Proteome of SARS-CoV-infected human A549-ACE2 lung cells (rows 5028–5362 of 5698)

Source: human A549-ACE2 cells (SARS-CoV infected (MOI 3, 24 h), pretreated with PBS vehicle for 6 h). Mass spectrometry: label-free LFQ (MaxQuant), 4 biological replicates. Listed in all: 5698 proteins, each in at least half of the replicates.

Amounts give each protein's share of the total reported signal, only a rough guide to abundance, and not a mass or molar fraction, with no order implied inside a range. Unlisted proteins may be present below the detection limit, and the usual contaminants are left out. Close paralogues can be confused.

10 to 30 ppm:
ABCB10; ABHD17B; ABHD4; AFAP1; AFG2B; AHCYL2; AKT3; ALAS1; ALKBH2; ANAPC16; ANKRD2.
ANKZF1; AP4M1; APLP1; APPL2; ARHGEF11; ARID1B; ARL6; ARMC9; ASRGL1; ASS1; ATN1.
ATP9A; ATXN3; AVL9; BCKDK; BLOC1S5; BLTP3B; BMPR2; BUB1; C17orf75; C1orf198; C2orf76.
CCNH; CCNY; CDCA8; CDH17; CEP170B; CEP85; CHAC2; CHEK1; CHML; CIZ1; CKAP2.
CNOT4; COL7A1; COMMD7; COQ8A; CTDSPL2; CUEDC1; CXorf38; CYFIP2; DCAF8; DHX34; DMAP1.
DMXL1; DNAJC21; DNTTIP1; DOCK1; DOCK9; DPYSL4; DR1; DSCC1; DYRK1A; ECSIT; EFR3A.
EMC6; ENO3; ERCC2; EZH1; FAM169A; FANCD2; FARP1; FASTKD1; FCF1; FEZ2; FIBP.
FIGNL1; FLRT3; FOXJ3; GABRB3; GFM2; GLUD2; GNAQ; GPCPD1; GPN3; GRK2; GSE1.
GSPT2; GTF2H2C/GTF2H2; GTPBP1; H6PD; HERC1; HEXIM2; HHIPL2; HIP1R; HJURP; HMCES; HSCB.
HSPA12A; IBA57; IFT81; INCENP; INTS4; IRF2BPL; ITPRID2; KATNB1; KCTD15; KCTD9; KIF16B.
KIN; KSR1; LRATD2; LRRC8C; LYSMD2; MACROD1; MAGED1; MAP2K6; MAPK9; MAX; MCM3AP.
MED21; MED22; MED8; MEF2D; METTL5; MFSD10; MGAT1; MICAL3; MICALL1; MIOS; MON1B.
MORC3; MTA3; MTERF3; MTG1; MTM1; MTMR10; MTMR2; MTMR6; MTSS2; MUC5B; MYO10.
MYO5C; NBAS; NCK2; NDOR1; NEMP1; NEPRO; NF2; NFYC; NR2F2; NRG1; NUMBL.
OPLAH; ORC1; ORC5; OSGEPL1; OXR1; PARG; PATJ; PCBD2; PCNT; PCNX3; PDE4DIP.
PFKFB2; PHLDA2; PI4KB; PKMYT1; PKP2; PLEKHA1; PLEKHA7; POLE2; POLR3A; PPAT; PPCDC.
PPP1R21; PSMG4; PTCD1; PTPRA; RAB22A; RAB2B; RAB33B; RAD51C; RAMAC; RASAL2; RFT1.
RIOK1; ROBO1; RPAP2; RPP25; RPUSD2; RSBN1L; RXRA; SARAF; SCML2; SELENBP1; SHANK2.
SHOC2; SIN3B; SIRT6; SLBP; SLC19A1; SLC25A32; SLC29A3; SLC67A1; SLFN11; SMIM20; SNUPN.
SPTY2D1; SRCAP; STEAP2; STX6; SUPT7L; SURF1; TAB2; TAF5; TANK; TAOK2; TBC1D8.
TDRD3; TDRD7; TFCP2; TGFB1I1; TGFBRAP1; TIMM10B; TIPIN; TMEM131; TMEM237; TMEM259; TNFRSF10D.
TONSL; TRMT1; TRMT2A; TTC33; TTPAL; TUBGCP4; UBR1; UBXN7; UCKL1; UGT1A7/UGT1A9/UGT1A8; ULK3.
UMAD1; UPF3B; URB2; USP25; USP32; USP34; VARS2; VGLL4; VHL; VTI1A; WDCP.
WDR70; WDR83; WDSUB1; XPR1; YAE1; YRDC; ZDHHC20; ZFHX3; ZMYND11; ZNF148; ZNF185.
ZNF217; ZNF574; ZNHIT6; ZYG11B.

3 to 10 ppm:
ABL1; ACADS; AKTIP; ANAPC4; ATL1; B3GALT6; BCAR3; BTN2A1; CCDC91; COG3; COMTD1; CRTC3; CWC25; DIAPH3.
DOCK11; DPH6; EML3; EP300; EPG5; FGD4; FRYL; GCFC2; GHDC; IMPACT; INTS10; KDM3A; KHNYN; LRRC1.
LRRC8E; MAP3K7; NAA40; NABP2; NCBP2AS2; PBRM1; PDPR; PEX1; PLCB4; POGLUT1; POLR3B; PRPF38B; RAB12; RABL3.
RANBP10; SGCE; SKA3; SLC15A4; SLC20A2; SNX24; SPP1; SRGN; STK11IP; TADA3; TAF7; TANGO6; TBL1X; TDRP.
TNRC6B; TTC17; TTC38; TUBGCP5; UBE2F; ULK1; VANGL1; WDR59; YPEL5; ZNF346; ZNF460.